## SLC25A6 ADP/ATP translocase 3 in Homo sapiens [P12236] (entries 1 to 290 of 1160)

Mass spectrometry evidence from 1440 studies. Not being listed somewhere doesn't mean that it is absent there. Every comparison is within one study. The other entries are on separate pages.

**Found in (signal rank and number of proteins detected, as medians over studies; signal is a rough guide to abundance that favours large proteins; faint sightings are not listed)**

- MKN45 cells | #7 of 2400 (1 study)
- valve interstitial cells | #27 of 7600 (1 study)
- induced hepatocytes | #24 of 5900 (1 study)
- HSC-6 cells | #19 of 3200 (1 study)
- pluripotent stem cells | #27 of 5600 (1 study)
- SCC-25 cells | #21 of 3300 (1 study)
- cardiac microtissue | #22 of 3300 (1 study)
- diffuse intrinsic pontine glioma cells | #21 of 2600 (1 study)
- RH36 cells | #27 of 4300 (1 study)
- jejunal enterocytes | #33 of 6200 (1 study)
- MKL-1 cells (Homo sapiens with Merkel cell polyomavirus) | #28 of 3900 (1 study)
- lung fibroblasts on scaffold | #9 of 390 (1 study)
- proximal tubular epithelial cells | #37 of 6400 (1 study)
- NUGC-4 cells | #23 of 2300 (1 study)
- microglia | #42 of 7200 (1 study)
- Huh7 xenograft tumor (Homo sapiens with Mus musculus) | #35 of 4400 (1 study)
- EGI-1 cells | #41 of 5800 (1 study)
- LNCaP AI cells | #45 of 6700 (1 study)
- HFE145 cells | #27 of 2400 (1 study)
- iPSC-derived endothelial cells | #46 of 6700 (1 study)
- gastric cancer cell lines | #52 of 7500 (1 study)
- CuFi-5 cells | #37 of 3700 (1 study)
- hepatic stellate cells | #49 of 6400 (1 study)
- HSMM-C3 cells | #41 of 4100 (1 study)
- liver sinusoidal endothelial cells | #53 of 6800 (1 study)
- KG-1 cells | #50 of 6000 (1 study)
- prostate cancer cells | #55 of 7100 (3 studies, 9 to 770)
- THP-1 cells (Homo sapiens with Semliki Forest virus) | #47 of 4900 (1 study)
- HMy2.C1R cells | #60 of 7700 (1 study)
- tumor pericytes | #53 of 5600 (1 study)
- jejunal mucosa | #57 of 6400 (1 study)
- jejunal enteroids | #59 of 6700 (1 study)
- KYSE-270 cells | #66 of 8300 (1 study)
- SKM-1 cells | #58 of 6000 (1 study)
- OV231 cells | #65 of 7200 (1 study)
- LS1034 cells | #69 of 7900 (1 study)
- enteroids | #62 of 6300 (1 study)
- QH cells | #47 of 3500 (1 study)
- cerebral cortex | #59 of 5500 (5 studies, 25 to 1300)
- SD-1 cells | #62 of 5700 (1 study)
- PeTa cells | #50 of 3700 (1 study)
- Burkitt lymphoma tumor | #58 of 4900 (1 study)
- HPNE cells | #59 of 4900 (1 study)
- iPSC-derived cardiac cells | #71 of 6800 (1 study)
- temporal artery | #57 of 4200 (1 study)
- HT-1080 cells | #63 of 5000 (5 studies, 21 to 560)
- H1944 cells | #46 of 2700 (1 study)
- Panc 10.05 cells | #66 of 5500 (1 study)
- A549-ACE2 cells (Homo sapiens with Severe acute respiratory syndrome-related coronavirus) | #68 of 5700 (1 study)
- 2102Ep cells | #53 of 3200 (1 study)
- MM6 cells | #73 of 5900 (1 study)
- SK-N-BE(2) cells (Homo sapiens with Human alphaherpesvirus 3) | #71 of 5600 (1 study)
- KG-1a cells | #75 of 6000 (1 study)
- parietal cortex | #60 of 3700 (1 study)
- HFF-1 cells (Homo sapiens with Human betaherpesvirus 5) | #73 of 5100 (1 study)
- temporal cortex | #72 of 4800 (2 studies, 37 to 110)
- OECM-1 cells | #86 of 6700 (1 study)
- SET-2 cells | #81 of 5900 (1 study)
- UT-7 cells | #81 of 5900 (1 study)
- Kasumi-1 cells | #82 of 5900 (1 study)
- occipital cortex | #67 of 3800 (1 study)
- C3A cells | #64 of 3400 (1 study)
- epithelial cells | #59 of 2900 (1 study)
- BT12 cells | #54 of 2400 (1 study)
- RD cells | #98 of 7700 (2 studies, 26 to 170)
- peripheral blood leukemia cells | #84 of 5600 (3 studies, 75 to 85)
- patient-derived glioblastoma cells | #73 of 4100 (1 study)
- alveolar type 2 epithelial cells | #59 of 2600 (1 study)
- triple-negative breast cancer cells | #56 of 2300 (1 study)
- Ewing sarcoma xenograft tumors (Homo sapiens with Mus musculus) | #88 of 5600 (1 study)
- ME-1 cells | #90 of 5800 (1 study)
- peripheral blood AML blasts | #90 of 5500 (1 study)
- imBMEP-A cells | #72 of 3500 (1 study)
- EOL-1 cells | #93 of 5900 (1 study)
- meninges | #60 of 2400 (1 study)
- podocytes | #64 of 2700 (2 studies, 58 to 69)
- Expi293F cells | #72 of 3400 (1 study)
- CA1 region of hippocampus | #91 of 5300 (1 study)
- right ventricle myocardium | #64 of 2600 (1 study)
- Mono-Mac-6 cells | #98 of 6000 (1 study)
- TT cells | #110 of 8100 (1 study)
- hippocampal graft (Homo sapiens with Mus musculus) | #110 of 7600 (1 study)
- premotor cortex | #80 of 3700 (1 study)
- SIG-M5 cells | #100 of 5800 (1 study)
- VCaP cells | #110 of 7100 (1 study)
- perirhinal cortex | #97 of 4900 (1 study)
- PNT1A cells | #100 of 5300 (1 study)
- placental villi | #79 of 3200 (1 study)
- skin-derived mast cells | #89 of 4100 (1 study)
- RCC4 cells | #110 of 6300 (1 study)
- gingival fibroblasts (Homo sapiens with Human alphaherpesvirus 1) | #100 of 5200 (1 study)
- entorhinal cortex | #99 of 4800 (1 study)
- activated CD4+ T cells | #84 of 3400 (1 study)
- nasal epithelium ALI culture (Homo sapiens with Severe acute respiratory syndrome coronavirus 2) | #94 of 4300 (1 study)
- intervertebral disc (Homo sapiens with Mycobacterium tuberculosis) | #54 of 1400 (1 study)
- HEL92.1.7 cells | #110 of 5800 (1 study)
- BE(2)-C cells | #110 of 5400 (2 studies, 20 to 200)
- T cells | #93 of 4000 (7 studies, 59 to 850)
- SK-N-SH cells | #85 of 3300 (1 study)
- ML-2 cells | #110 of 5800 (1 study)
- SK-HEP-1 cells | #91 of 3600 (1 study)
- CD34+ bone marrow cells | #98 of 4100 (1 study)
- glioblastoma stem cells | #83 of 2900 (2 studies, 12 to 150)
- granulosa cells | #90 of 3400 (3 studies, 52 to 540)
- occipital artery | #100 of 4200 (1 study)
- hippocampus | #100 of 4100 (4 studies, 82 to 140)
- differentiated SH-SY5Y cells | #58 of 1300 (1 study)
- head and neck squamous cell carcinoma tumor | #150 of 9200 (1 study)
- metastatic pancreatic ductal adenocarcinoma tumor | #140 of 7000 (1 study)
- nasal epithelium ALI culture | #110 of 4300 (1 study)
- A375R cells | #120 of 5600 (1 study)
- RS4;11 cells | #130 of 5800 (1 study)
- SU.86.86 cells | #150 of 7900 (1 study)
- PL-21 cells | #130 of 5700 (1 study)
- C1R cells | #79 of 2200 (1 study)
- THP-1 macrophages | #120 of 4800 (8 studies, middle half 95 to 300)
- SK-N-SH cells (Homo sapiens with West Nile virus) | #95 of 3200 (1 study)
- OCI-AML5 cells | #130 of 5900 (1 study)
- dermal lymphatic endothelial cells | #120 of 4600 (1 study)
- SKOV3-IP1 cells | #140 of 6300 (1 study)
- SH-SY5Y cells | #150 of 7100 (14 studies, middle half 81 to 300)
- SW1990 cells | #150 of 7000 (1 study)
- hepatic progenitor cells | #100 of 3400 (1 study)
- LN-18 cells | #84 of 2300 (1 study)
- MKN cells | #85 of 2200 (1 study)
- brown adipocytes | #100 of 3100 (1 study)
- intestinal epithelial cell monolayers | #140 of 5500 (1 study)
- TIG-3 cells | #160 of 6700 (1 study)
- hepatocyte-like cells | #110 of 3300 (1 study)
- SK-N-SH cells (Homo sapiens with Japanese encephalitis virus) | #110 of 3200 (1 study)
- cytotrophoblast progenitor cells | #100 of 2900 (1 study)
- LUHMES cells | #130 of 4700 (2 studies, 50 to 220)
- iPSC-derived microglia | #140 of 4800 (4 studies, 15 to 500)
- PLB-985 cells | #150 of 5900 (1 study)
- induced regulatory T cells | #120 of 3500 (1 study)
- brain | #130 of 4300 (6 studies, 67 to 1400)
- BJ-5ta cells | #160 of 6400 (1 study)
- SCC13 cells | #130 of 4400 (1 study)
- LM3 cells | #150 of 5300 (1 study)
- temporal lobe | #120 of 3800 (1 study)
- neuroblastoma cells | #110 of 2700 (2 studies, 85 to 130)
- dentate gyrus | #140 of 4900 (1 study)
- chronic lymphocytic leukemia cells | #130 of 3800 (3 studies, 73 to 240)
- CD8+ CAR-T cells | #170 of 6400 (1 study)
- foreskin fibroblasts | #120 of 3000 (3 studies, 58 to 600)
- 3D bone model | #120 of 3300 (1 study)
- placental villi (Homo sapiens with Zika virus) | #120 of 3200 (1 study)
- hepatocytes | #130 of 3500 (7 studies, 65 to 1600)
- aortic endothelial cells | #200 of 8600 (1 study)
- MOLM-13 cells | #160 of 5800 (3 studies, 100 to 370)
- bone marrow plasma cells | #150 of 4900 (2 studies)
- SK-N-BE(2)-C cells | #150 of 4700 (1 study)
- Caco-2 cells | #140 of 4500 (5 studies, 42 to 1400)
- Ewing sarcoma cells | #180 of 7300 (1 study)
- cardiac organoids | #160 of 5200 (2 studies, 140 to 180)
- H226 cells | #120 of 3100 (1 study)
- NCH82 cells | #110 of 2600 (1 study)
- intracellular in epithelial cells (Pseudomonas aeruginosa with Homo sapiens) | #140 of 4200 (1 study)
- keratinocytes | #140 of 4100 (6 studies, 41 to 530)
- Capan-2 cells | #110 of 2400 (3 studies, 72 to 1100)
- cerebellum | #140 of 3700 (5 studies, 46 to 1100)
- air-liquid interface bronchial epithelial cultures (Homo sapiens with Rhinovirus C) | #98 of 1900 (1 study)
- PEO1 cells | #180 of 6300 (1 study)
- thymus | #130 of 3100 (1 study)
- adipose-derived stem cells | #130 of 3100 (1 study)
- iPSC-derived cardiomyocytes | #160 of 4600 (6 studies, 21 to 270)
- MIA PaCa-2 cells | #170 of 5100 (13 studies, middle half 69 to 290)
- retinal pigment epithelium | #200 of 7100 (1 study)
- A431/CCKBR cells | #140 of 3500 (1 study)
- colorectal tumor | #150 of 4000 (5 studies, 50 to 410)
- OVCAR-3 cells | #210 of 7300 (3 studies, 130 to 710)
- kidney tubular epithelial cells | #230 of 9200 (1 study)
- brain endothelial cells | #220 of 8500 (1 study)
- kidney endothelial cells | #230 of 8500 (1 study)
- coronary artery smooth muscle cells | #160 of 4000 (1 study)
- prostate tumor xenograft | #96 of 1500 (1 study)
- skeletal muscle myotubes | #150 of 3400 (2 studies, 130 to 160)
- GP2d cells | #200 of 6200 (1 study)
- HFF-1 cells (Homo sapiens with Monkeypox virus) | #140 of 3000 (1 study)
- NCI-H838 cells | #140 of 3100 (1 study)
- hematopoietic stem cells | #150 of 3500 (1 study)
- prostate tumor orthograft (Homo sapiens with Mus musculus) | #140 of 3000 (1 study)
- liver endothelial cells | #240 of 8400 (1 study)
- Huh7 cells (Homo sapiens with Dengue virus) | #110 of 1800 (1 study)
- lung endothelial cells | #240 of 8500 (1 study)
- tumor-associated macrophages | #180 of 4700 (2 studies, 100 to 260)
- MelJuSo cells | #190 of 5000 (2 studies, 54 to 330)
- cortical neurons | #130 of 2200 (1 study)
- metastatic tumor | #120 of 2100 (1 study)
- CD4+ T cells | #200 of 5200 (4 studies, 150 to 2900)
- blood outgrowth endothelial cells | #260 of 8300 (1 study)
- RPE1 cells | #150 of 3000 (6 studies, 84 to 530)
- bone marrow mesenchymal progenitor cells | #160 of 3500 (1 study)
- medulla oblongata | #150 of 2900 (1 study)
- HFF-1 cells | #200 of 4700 (4 studies, 140 to 350)
- AC16 cells | #230 of 6500 (2 studies, 48 to 410)
- H1688 cells | #130 of 2200 (1 study)
- white matter | #130 of 2000 (6 studies, 42 to 440)
- BPH1 cells | #120 of 1600 (1 study)
- COR-L24 cells | #280 of 8500 (1 study)
- IMR-32 cells | #170 of 3200 (1 study)
- BT40 cells | #210 of 4600 (1 study)
- cardiac endothelial cells | #280 of 8400 (1 study)
- HD-MB03 cells | #200 of 4300 (2 studies, 64 to 340)
- articular chondrocytes | #260 of 7200 (1 study)
- MM.1S cells | #230 of 5600 (6 studies, 100 to 610)
- pancreatic β-like cell spheroids | #150 of 2400 (1 study)
- LGG275 astrocytoma cells | #220 of 5300 (1 study)
- OV81.2 cells | #260 of 7200 (1 study)
- colon submucosa/wall | #170 of 3000 (1 study)
- induced pluripotent stem cells | #250 of 6400 (18 studies, middle half 130 to 780)
- pluripotent stem cell-derived neurons | #200 of 4100 (1 study)
- BLM cells | #280 of 7700 (1 study)
- trophectoderm stem cells | #180 of 3000 (1 study)
- SCaBER cells | #240 of 5400 (1 study)
- ovarian tumor | #280 of 7300 (3 studies, 150 to 1100)
- N/TERT keratinocytes | #220 of 4700 (1 study)
- BJ fibroblasts | #160 of 2500 (1 study)
- CD3+ T cells | #180 of 3100 (1 study)
- paraganglioma | #200 of 3500 (1 study)
- hESC-derived organoids | #280 of 7200 (1 study)
- NCI-H292 cells | #260 of 6000 (1 study)
- SaOS-2 cells | #250 of 5400 (2 studies, 26 to 470)
- Huh7 cells (Homo sapiens with Poliovirus) | #140 of 1800 (1 study)
- regulatory T cells | #190 of 3100 (1 study)
- ileum | #200 of 3500 (1 study)
- myotubes | #170 of 2500 (3 studies, 130 to 450)
- umbilical cord blood | #160 of 2200 (1 study)
- dermal fibroblasts | #260 of 5300 (10 studies, middle half 130 to 340)
- iPSC-derived neurons | #260 of 5600 (4 studies, 72 to 1100)
- HPAC cells | #170 of 2400 (3 studies, 150 to 1200)
- MRC-5 cells (Homo sapiens with Simian adenovirus Y25 with Severe acute respiratory syndrome coronavirus 2) | #280 of 5900 (1 study)
- frontal cortex | #220 of 3500 (6 studies, 15 to 690)
- iPSC-derived cardiomyocyte differentiation culture | #240 of 4400 (1 study)
- liver metastasis | #310 of 7000 (1 study)
- NCI-H1975 cells | #280 of 5500 (2 studies, 71 to 480)
- SW48 cells | #220 of 3400 (1 study)
- GAMG cells | #320 of 7000 (2 studies, 95 to 540)
- trophectoderm-like cells | #350 of 8600 (1 study)
- H9 embryonic stem cells | #260 of 4600 (1 study)
- SK-MEL-239 cells | #260 of 4700 (1 study)
- organotypic epidermis | #310 of 6700 (1 study)
- high-grade glioma | #230 of 3500 (2 studies, 84 to 370)
- lentoid bodies | #360 of 8700 (1 study)
- sensorimotor cortex | #220 of 3200 (1 study)
- DLD-1 cells | #240 of 3800 (9 studies, middle half 95 to 520)
- middle temporal gyrus | #220 of 3200 (1 study)
- neuroepithelial stem cells | #220 of 3200 (1 study)
- bone marrow mesenchymal stromal cells | #280 of 4800 (2 studies, 180 to 380)
- conventional CD4+ T cells | #220 of 3000 (1 study)
- LNCaP-abl cells | #180 of 1900 (1 study)
- bone marrow-derived mesenchymal stromal cells | #100 of 650 (1 study)
- glioma stem cells | #340 of 7000 (3 studies, 170 to 510)
- KMS-34 cells | #280 of 4700 (1 study)
- induced neurons | #320 of 5900 (5 studies, 18 to 910)
- testicular peritubular cells | #140 of 1200 (1 study)
- memory T cells | #310 of 5500 (1 study)
- myoblasts (Homo sapiens with Zika virus) | #240 of 3300 (1 study)
- naive T cells | #300 of 5400 (1 study)
- HepaRG cells | #200 of 2200 (3 studies, 190 to 1300)
- A549 cells (Homo sapiens with Human adenovirus C serotype 5) | #320 of 5600 (1 study)
- right atrial appendage | #260 of 3900 (1 study)
- thyroid | #190 of 1900 (3 studies, 99 to 940)
- NCI-H929 cells | #390 of 8500 (1 study)
- endothelial cells | #280 of 4300 (1 study)
- hCMEC/D3 cells | #310 of 5500 (2 studies, 150 to 480)
- thrombus | #200 of 2300 (1 study)
- femoral artery | #260 of 3600 (1 study)
- HMC3 cells | #380 of 8100 (2 studies, 200 to 570)
- 22Rv1 cells | #310 of 5100 (8 studies, middle half 240 to 690)
- interventricular septum | #320 of 5400 (1 study)
- primary hepatocytes | #300 of 4900 (3 studies, 120 to 1200)
- MV4-11 cells | #340 of 6300 (6 studies, 95 to 1900)
- cerebral organoids | #330 of 5700 (8 studies, middle half 100 to 1100)
- WI-38 cells | #220 of 2500 (1 study)
- A673 cells | #340 of 5900 (2 studies, 27 to 640)
- adrenal medulla | #220 of 2400 (1 study)
- hepatocyte spheroids | #250 of 3200 (3 studies, 65 to 1300)
- skin fibroblasts | #280 of 4100 (9 studies, middle half 170 to 470)
- Huh7 cells (Homo sapiens with Zika virus) | #190 of 1800 (1 study)
- dorsolateral prefrontal cortex | #240 of 2800 (1 study)
- H4 cells | #330 of 5100 (1 study)
- ARPE-19 cells | #370 of 6600 (2 studies, 170 to 570)
- OSU-CLL cells | #130 of 840 (1 study)
- RPMI-8226 cells | #320 of 4900 (3 studies, 250 to 900)
- frontal lobe | #260 of 3000 (1 study)
- A549 cells (Homo sapiens with Influenza B virus) | #340 of 5300 (1 study)
- CD8+ T cells | #230 of 2400 (4 studies, 180 to 690)
- 1411H cells | #220 of 2100 (1 study)
- HFE cells | #200 of 1700 (1 study)